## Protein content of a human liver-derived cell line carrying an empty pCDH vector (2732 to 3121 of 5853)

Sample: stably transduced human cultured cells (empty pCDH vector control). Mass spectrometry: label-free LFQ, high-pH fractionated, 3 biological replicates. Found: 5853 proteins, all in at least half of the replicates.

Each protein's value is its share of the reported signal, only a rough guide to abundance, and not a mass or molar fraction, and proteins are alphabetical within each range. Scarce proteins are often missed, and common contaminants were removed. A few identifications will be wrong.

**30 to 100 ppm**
Gene	Description
AAR2	Protein AAR2 homolog
ABCC4	ATP-binding cassette sub-family C member 4
ACP2	Lysosomal acid phosphatase
ADAM9	Disintegrin and metalloproteinase domain-containing protein 9
ADPRS	ADP-ribosylhydrolase ARH3
AKAP13	A-kinase anchor protein 13
ANAPC4	Anaphase-promoting complex subunit 4
ANKRD17	Ankyrin repeat domain-containing protein 17
ANO6	Anoctamin-6
APOBEC3B	DNA dC->dU-editing enzyme APOBEC-3B
ARFGEF1	Brefeldin A-inhibited guanine nucleotide-exchange protein 1
ARHGEF2	Rho guanine nucleotide exchange factor 2
ARL2	ADP-ribosylation factor-like protein 2
ARPC5L	Actin-related protein 2/3 complex subunit 5-like protein
ASGR2	Asialoglycoprotein receptor 2
ASL	Argininosuccinate lyase
ATG4B	Cysteine protease ATG4B
ATP2C1	Calcium-transporting ATPase type 2C member 1
AUP1	Lipid droplet-regulating VLDL assembly factor AUP1
B4GAT1	Beta-1,4-glucuronyltransferase 1
BCAT2	Branched-chain-amino-acid aminotransferase, mitochondrial
BCL2L13	Bcl-2-like protein 13
BUD23	18S rRNA (guanine-N(7))-methyltransferase
CASP8	Caspase-8
CASP8AP2	CASP8-associated protein 2
CBX1	Chromobox protein homolog 1
CD99	CD99 antigen
CDC23	Cell division cycle protein 23 homolog
CDC42EP1	Cdc42 effector protein 1
CDH17	Cadherin-17
CLU	Clusterin
COG8	Conserved oligomeric Golgi complex subunit 8
CTH	Cystathionine gamma-lyase
DDX10	Probable ATP-dependent RNA helicase DDX10
DDX20	Probable ATP-dependent RNA helicase DDX20
DHFR	Dihydrofolate reductase
DHX57	Putative ATP-dependent RNA helicase DHX57
DNAJB12	DnaJ homolog subfamily B member 12
DST	Dystonin
DUSP12	Dual specificity protein phosphatase 12
EEFSEC	Selenocysteine-specific elongation factor
EGLN1	Egl nine homolog 1
EIF1AD	Probable RNA-binding protein EIF1AD
EIF4E2	Eukaryotic translation initiation factor 4E type 2
ELP3	Elongator complex protein 3
EML3	Echinoderm microtubule-associated protein-like 3
ENY2	Transcription and mRNA export factor ENY2
EPHA2	Ephrin type-A receptor 2
EPHX2	Bifunctional epoxide hydrolase 2
ERAP1	Endoplasmic reticulum aminopeptidase 1
FADD	FAS-associated death domain protein
FAH	Fumarylacetoacetase
FASTKD2	FAST kinase domain-containing protein 2, mitochondrial
FYCO1	FYVE and coiled-coil domain-containing protein 1
GALM	Galactose mutarotase
GALNT7	N-acetylgalactosaminyltransferase 7
GATAD2A	Transcriptional repressor p66-alpha
GATAD2B	Transcriptional repressor p66-beta
GCH1	GTP cyclohydrolase 1
GFUS	GDP-L-fucose synthase
GGCX	Vitamin K-dependent gamma-carboxylase
GLYR1	Cytokine-like nuclear factor N-PAC
GPAT3	Glycerol-3-phosphate acyltransferase 3
GRIPAP1	GRIP1-associated protein 1
GTF2E1	General transcription factor IIE subunit 1
GTF3C2	General transcription factor 3C polypeptide 2
GTF3C5	General transcription factor 3C polypeptide 5
GTPBP1	GTP-binding protein 1
HEATR5B	HEAT repeat-containing protein 5B
HGH1	Protein HGH1 homolog
HIKESHI	Protein Hikeshi
HLA-C	HLA class I histocompatibility antigen, C alpha chain
HMGN1	Non-histone chromosomal protein HMG-14
HMGN5	High mobility group nucleosome-binding domain-containing protein 5
HS1BP3	HCLS1-binding protein 3
HTT	Huntingtin
HYPK	Huntingtin-interacting protein K
ITCH	E3 ubiquitin-protein ligase Itchy homolog
JMJD6	Bifunctional arginine demethylase and lysyl-hydroxylase JMJD6
KIF23	Kinesin-like protein KIF23
KIN	DNA/RNA-binding protein KIN17
KPNA1	Importin subunit alpha-5
LAMB2	Laminin subunit beta-2
LAMTOR2	Ragulator complex protein LAMTOR2
LARS2	Leucine--tRNA ligase, mitochondrial
LCMT1	Leucine carboxyl methyltransferase 1
LIMD1	LIM domain-containing protein 1
LIN7A	Protein lin-7 homolog A
MAK16	Protein MAK16 homolog
MAN1B1	Endoplasmic reticulum mannosyl-oligosaccharide 1,2-alpha-mannosidase
MANF	Mesencephalic astrocyte-derived neurotrophic factor
MCAT	Malonyl-CoA-acyl carrier protein transacylase, mitochondrial
METTL13	eEF1A lysine and N-terminal methyltransferase
MLPH	Melanophilin
MOB1A/MOB1B	MOB kinase activator 1A
MRPL14	Large ribosomal subunit protein uL14m
MRPL2	Large ribosomal subunit protein uL2m
MRPL24	Large ribosomal subunit protein uL24m
MRPL38	Large ribosomal subunit protein mL38
MRPS6	Small ribosomal subunit protein bS6m
MRS2	Magnesium transporter MRS2 homolog, mitochondrial
MT-ND5	NADH-ubiquinone oxidoreductase chain 5
MTPAP	Poly(A) RNA polymerase, mitochondrial
MTX1	Metaxin-1
NAGLU	Alpha-N-acetylglucosaminidase
NDUFAF3	NADH dehydrogenase [ubiquinone] 1 alpha subcomplex assembly factor 3
NDUFAF4	NADH dehydrogenase [ubiquinone] 1 alpha subcomplex assembly factor 4
NDUFS4	NADH dehydrogenase [ubiquinone] iron-sulfur protein 4, mitochondrial
NOC4L	Nucleolar complex protein 4 homolog
OSBPL9	Oxysterol-binding protein-related protein 9
OSTF1	Osteoclast-stimulating factor 1
PACSIN3	Protein kinase C and casein kinase substrate in neurons protein 3
PALS2	Protein PALS2
PASK	PAS domain-containing serine/threonine-protein kinase
PATL1	Protein PAT1 homolog 1
PDE8A	High affinity cAMP-specific and IBMX-insensitive 3',5'-cyclic phosphodiesterase 8A
PDLIM7	PDZ and LIM domain protein 7
PDSS2	All trans-polyprenyl-diphosphate synthase PDSS2
PDZD11	PDZ domain-containing protein 11
PEX3	Peroxisomal biogenesis factor 3
PFDN1	Prefoldin subunit 1
PI4K2A	Phosphatidylinositol 4-kinase type 2-alpha
PLBD2	Putative phospholipase B-like 2
POLR1D	DNA-directed RNA polymerases I and III subunit RPAC2
POLR1G	DNA-directed RNA polymerase I subunit RPA34
POLR2I	DNA-directed RNA polymerase II subunit RPB9
PPP1R9B	Neurabin-2
PPP6R1	Serine/threonine-protein phosphatase 6 regulatory subunit 1
PQBP1	Polyglutamine-binding protein 1
PSME3IP1	PSME3-interacting protein
PTDSS2	Phosphatidylserine synthase 2
RAB27B	Ras-related protein Rab-27B
RAB3A	Ras-related protein Rab-3A
RAB5A	Ras-related protein Rab-5A
RAD23A	UV excision repair protein RAD23 homolog A
RBM12B	RNA-binding protein 12B
RBM15	RNA-binding protein 15
RBM34	RNA-binding protein 34
RHEB	GTP-binding protein Rheb
RHOT2	Mitochondrial Rho GTPase 2
RIC8A	Chaperone Ric-8A
RPL36A/RPL36AL	Large ribosomal subunit protein eL42
RRP7A	Ribosomal RNA-processing protein 7 homolog A
RRP8	Ribosomal RNA-processing protein 8
SARS2	Serine--tRNA ligase, mitochondrial
SBNO1	Protein strawberry notch homolog 1
SCLY	Selenocysteine lyase
SDHC	Succinate dehydrogenase cytochrome b560 subunit, mitochondrial
SHROOM2	Protein Shroom2
SLC25A15	Mitochondrial ornithine transporter 1
SLC30A1	Proton-coupled zinc antiporter SLC30A1
SMAD3	Mothers against decapentaplegic homolog 3
SMARCA1	SWI/SNF-related matrix-associated actin-dependent regulator of chromatin subfamily A member 1
SMPD4	Sphingomyelin phosphodiesterase 4
SNF8	Vacuolar-sorting protein SNF8
SNRPB2	U2 small nuclear ribonucleoprotein B''
SNTB1	Beta-1-syntrophin
SPATS2	Spermatogenesis-associated serine-rich protein 2
SPCS3	Signal peptidase complex subunit 3
SPTLC1	Serine palmitoyltransferase 1
SRA1	Steroid receptor RNA activator 1
SRC	Proto-oncogene tyrosine-protein kinase Src
SRGAP2	SLIT-ROBO Rho GTPase-activating protein 2
SRP19	Signal recognition particle 19 kDa protein
STRBP	Spermatid perinuclear RNA-binding protein
SUN2	SUN domain-containing protein 2
SYNJ2BP	Synaptojanin-2-binding protein
SYTL4	Synaptotagmin-like protein 4
TACC3	Transforming acidic coiled-coil-containing protein 3
TAF10	Transcription initiation factor TFIID subunit 10
TBC1D23	TBC1 domain family member 23
TBC1D5	TBC1 domain family member 5
TFCP2	Alpha-globin transcription factor CP2
TFIP11	Tuftelin-interacting protein 11
TGOLN2	Trans-Golgi network integral membrane protein 2
THUMPD3	tRNA (guanine(6)-N(2))-methyltransferase THUMP3
THYN1	Thymocyte nuclear protein 1
TMEM209	Transmembrane protein 209
TMEM97	Sigma intracellular receptor 2
TRMT1	tRNA (guanine(26)-N(2))-dimethyltransferase
TTC38	Tetratricopeptide repeat protein 38
TXLNG	Gamma-taxilin
TXNL4A	Thioredoxin-like protein 4A
UACA	Uveal autoantigen with coiled-coil domains and ankyrin repeats
UBE2C	Ubiquitin-conjugating enzyme E2 C
UBL7	Ubiquitin-like protein 7
UBR1	E3 ubiquitin-protein ligase UBR1
UBR7	Putative E3 ubiquitin-protein ligase UBR7
UBXN4	UBX domain-containing protein 4
URB1	Nucleolar pre-ribosomal-associated protein 1
USP3	Ubiquitin carboxyl-terminal hydrolase 3
VAC14	Protein VAC14 homolog
VPS18	Vacuolar protein sorting-associated protein 18 homolog
VPS45	Vacuolar protein sorting-associated protein 45
WASH3P/WASH2P/WASHC1	Putative WAS protein family homolog 3
WASHC4	WASH complex subunit 4
WASL	Actin nucleation-promoting factor WASL
WDR70	WD repeat-containing protein 70
YTHDC1	YTH domain-containing protein 1
ZCCHC8	Zinc finger CCHC domain-containing protein 8
ZFPL1	Zinc finger protein-like 1

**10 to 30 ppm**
Gene	Protein
AAK1	AP2-associated protein kinase 1
AARS2	Alanine--tRNA ligase, mitochondrial
ABLIM1	Actin-binding LIM protein 1
ACTR10	Actin-related protein 10
ADGRL2	Adhesion G protein-coupled receptor L2
ADI1	Acireductone dioxygenase
AJUBA	LIM domain-containing protein ajuba
AKAP8L	A-kinase anchor protein 8-like
AKAP9	A-kinase anchor protein 9
AKT1S1	Proline-rich AKT1 substrate 1
ALDH4A1	Delta-1-pyrroline-5-carboxylate dehydrogenase, mitochondrial
ANKLE2	Ankyrin repeat and LEM domain-containing protein 2
ANKRD28	Serine/threonine-protein phosphatase 6 regulatory ankyrin repeat subunit A
AP2S1	AP-2 complex subunit sigma
APOL2	Apolipoprotein L2
ARPIN	Arpin
ASPSCR1	Tether containing UBX domain for GLUT4
ASRGL1	Isoaspartyl peptidase/L-asparaginase
ATP6V1F	V-type proton ATPase subunit F
B3GAT3	Galactosylgalactosylxylosylprotein 3-beta-glucuronosyltransferase 3
BCAM	Basal cell adhesion molecule
BORCS6	BLOC-1-related complex subunit 6
C1RL	Complement C1r subcomponent-like protein
C5orf22	UPF0489 protein C5orf22
CCNB1	G2/mitotic-specific cyclin-B1
CCZ1/CCZ1B	Vacuolar fusion protein CCZ1 homolog
CDC27	Cell division cycle protein 27 homolog
CDKAL1	Threonylcarbamoyladenosine tRNA methylthiotransferase
CHCHD6	MICOS complex subunit MIC25
CHM	Rab proteins geranylgeranyltransferase component A 1
CLPTM1L	Lipid scramblase CLPTM1L
CMAS	N-acylneuraminate cytidylyltransferase
CMBL	Carboxymethylenebutenolidase homolog
CMTR1	Cap-specific mRNA (nucleoside-2'-O-)-methyltransferase 1
COG6	Conserved oligomeric Golgi complex subunit 6
COIL	Coilin
COX15	Heme A synthase COX15
CTCF	Transcriptional repressor CTCF
DAG1	Dystroglycan 1
DCAF13	DDB1- and CUL4-associated factor 13
DDX52	Probable ATP-dependent RNA helicase DDX52
DPF2	Zinc finger protein ubi-d4
DTD1	D-aminoacyl-tRNA deacylase 1
EFL1	Elongation factor-like GTPase 1
EIPR1	EARP and GARP complex-interacting protein 1
ELMO2	Engulfment and cell motility protein 2
EMC4	ER membrane protein complex subunit 4
ENDOD1	Endonuclease domain-containing 1 protein
ESF1	ESF1 homolog
ETNK1	Ethanolamine kinase 1
EXOC4	Exocyst complex component 4
EXOC8	Exocyst complex component 8
FAM3C	Protein FAM3C
FAM8A1	Protein FAM8A1
FBXL18	F-box/LRR-repeat protein 18
FIS1	Mitochondrial fission 1 protein
FNTA	Protein farnesyltransferase/geranylgeranyltransferase type-1 subunit alpha
FUCA2	Plasma alpha-L-fucosidase
GALNT1	Polypeptide N-acetylgalactosaminyltransferase 1
GATB	Glutamyl-tRNA(Gln) amidotransferase subunit B, mitochondrial
GCDH	Glutaryl-CoA dehydrogenase, mitochondrial
GCHFR	GTP cyclohydrolase 1 feedback regulatory protein
GDA	Guanine deaminase
GEMIN6	Gem-associated protein 6
GGA1	ADP-ribosylation factor-binding protein GGA1
GNG12	Guanine nucleotide-binding protein G(I)/G(S)/G(O) subunit gamma-12
GPATCH4	G patch domain-containing protein 4
GPATCH8	G patch domain-containing protein 8
GPRC5C	G-protein coupled receptor family C group 5 member C
GSK3A	Glycogen synthase kinase-3 alpha
GTF3C3	General transcription factor 3C polypeptide 3
GTPBP10	GTP-binding protein 10
GYS1	Glycogen [starch] synthase, muscle
HAX1	HCLS1-associated protein X-1
HIGD1A/HIGD1C	HIG1 domain family member 1A, mitochondrial
HMMR	Hyaluronan mediated motility receptor
HMOX1	Heme oxygenase 1
HOOK3	Protein Hook homolog 3
HSP90AA4P	Putative heat shock protein HSP 90-alpha A4
IFT25	Intraflagellar transport protein 25 homolog
ILKAP	Integrin-linked kinase-associated serine/threonine phosphatase 2C
JAK1	Tyrosine-protein kinase JAK1
KIF2A	Kinesin-like protein KIF2A
LARP7	La-related protein 7
LEO1	RNA polymerase-associated protein LEO1
LNPK	Endoplasmic reticulum junction formation protein lunapark
LPGAT1	Acyl-CoA:lysophosphatidylglycerol acyltransferase 1
LSM12	Protein LSM12
LTN1	E3 ubiquitin-protein ligase listerin
LUZP1	Leucine zipper protein 1
MAGI1	Membrane-associated guanylate kinase, WW and PDZ domain-containing protein 1
MAPK3	Mitogen-activated protein kinase 3
MKI67	Proliferation marker protein Ki-67
MPZL1	Myelin protein zero-like protein 1
MRPS11	Small ribosomal subunit protein uS11m
MRPS5	Small ribosomal subunit protein uS5m
MTMR3	Phosphatidylinositol-3,5-bisphosphate 3-phosphatase MTMR3
MVK	Mevalonate kinase
NAGA	Alpha-N-acetylgalactosaminidase
NARS2	Asparaginyl-tRNA synthetase
NBEAL1	Neurobeachin-like protein 1
NDUFA11	NADH dehydrogenase [ubiquinone] 1 alpha subcomplex subunit 11
NDUFA2	NADH dehydrogenase [ubiquinone] 1 alpha subcomplex subunit 2
NDUFAF2	NADH dehydrogenase [ubiquinone] 1 alpha subcomplex assembly factor 2
NDUFB11	NADH dehydrogenase [ubiquinone] 1 beta subcomplex subunit 11, mitochondrial
NECAP1	Adaptin ear-binding coat-associated protein 1
NELFCD	Negative elongation factor C/D
NELFE	Negative elongation factor E
NOP10	H/ACA ribonucleoprotein complex subunit 3
NOSIP	Nitric oxide synthase-interacting protein
NSA2	Ribosome biogenesis protein NSA2 homolog
NUDT19	Acyl-coenzyme A diphosphatase NUDT19
NUP58	Nucleoporin p58/p45
OARD1	ADP-ribose glycohydrolase OARD1
ODR4	Protein odr-4 homolog
OGFOD1	Prolyl 3-hydroxylase OGFOD1
ORC3	Origin recognition complex subunit 3
PAPSS2	Bifunctional 3'-phosphoadenosine 5'-phosphosulfate synthase 2
PARD6B	Partitioning defective 6 homolog beta
PCCA	Propionyl-CoA carboxylase alpha chain, mitochondrial
PECR	Peroxisomal trans-2-enoyl-CoA reductase
PELO	Protein pelota homolog
PEX11B	Peroxisomal membrane protein 11B
PEX5	Peroxisomal targeting signal 1 receptor
PHAX	Phosphorylated adapter RNA export protein
PIH1D1	PIH1 domain-containing protein 1
PIK3R4	Phosphoinositide 3-kinase regulatory subunit 4
PLLP	Plasmolipin
PLPP3	Phospholipid phosphatase 3
POLE	DNA polymerase epsilon catalytic subunit A
POU2F1	POU domain, class 2, transcription factor 1
PPAT	Amidophosphoribosyltransferase
PPP1R11	E3 ubiquitin-protein ligase PPP1R11
PPP4R3B	Serine/threonine-protein phosphatase 4 regulatory subunit 3B
PRPF38A	Pre-mRNA-splicing factor 38A
PSMG3	Proteasome assembly chaperone 3
PTP4A2	Protein tyrosine phosphatase type IVA 2
PURB	Transcriptional regulator protein Pur-beta
PVR	Poliovirus receptor
RABL6	Rab-like protein 6
RACGAP1	Rac GTPase-activating protein 1
RIMOC1	RAB7A-interacting MON1-CCZ1 complex subunit 1
RIPK1	Receptor-interacting serine/threonine-protein kinase 1
RIPK2	Receptor-interacting serine/threonine-protein kinase 2
RPRD1A	Regulation of nuclear pre-mRNA domain-containing protein 1A
SAP18	Histone deacetylase complex subunit SAP18
SAP30BP	SAP30-binding protein
SCAF11	Protein SCAF11
SCAF4	SR-related and CTD-associated factor 4
SCAF8	SR-related and CTD-associated factor 8
SLC12A7	Solute carrier family 12 member 7
SLC2A1	Solute carrier family 2, facilitated glucose transporter member 1
SLC4A7	Sodium bicarbonate cotransporter 3
SMARCD1	SWI/SNF-related matrix-associated actin-dependent regulator of chromatin subfamily D member 1
SPNS1	Protein spinster homolog 1
SPRYD7	SPRY domain-containing protein 7
STAM2	Signal transducing adapter molecule 2
STRN	Striatin
STRN4	Striatin-4
SURF6	Surfeit locus protein 6
SVIL	Supervillin
TAF6	Transcription initiation factor TFIID subunit 6
TAOK3	Serine/threonine-protein kinase TAO3
TARBP1	tRNA (guanosine(18)-2'-O)-methyltransferase TARBP1
TARBP2	RISC-loading complex subunit TARBP2
THADA	tRNA (32-2'-O)-methyltransferase regulator THADA
TIMM23/TIMM23B	Mitochondrial import inner membrane translocase subunit Tim23
TMEM70	Transmembrane protein 70, mitochondrial
TMUB1	Transmembrane and ubiquitin-like domain-containing protein 1
TNPO2	Transportin-2
TOPAZ1	Protein TOPAZ1
TOX4	TOX high mobility group box family member 4
TRIM26	Tripartite motif-containing protein 26
TTK	Dual specificity protein kinase TTK
UBAC2	Ubiquitin-associated domain-containing protein 2
UBE2E3	Ubiquitin-conjugating enzyme E2 E3
UBE2T	Ubiquitin-conjugating enzyme E2 T
UBL5	Ubiquitin-like protein 5
UCK2	Uridine-cytidine kinase 2
USP19	Ubiquitin carboxyl-terminal hydrolase 19
USP47	Ubiquitin carboxyl-terminal hydrolase 47
VIRMA	Protein virilizer homolog
VPS11	Vacuolar protein sorting-associated protein 11 homolog
VPS33B	Vacuolar protein sorting-associated protein 33B
VWA8	von Willebrand factor A domain-containing protein 8
WDFY1	WD repeat and FYVE domain-containing protein 1
XRCC1	DNA repair protein XRCC1
YIF1A	Protein YIF1A
ZNF622	Cytoplasmic 60S subunit biogenesis factor ZNF622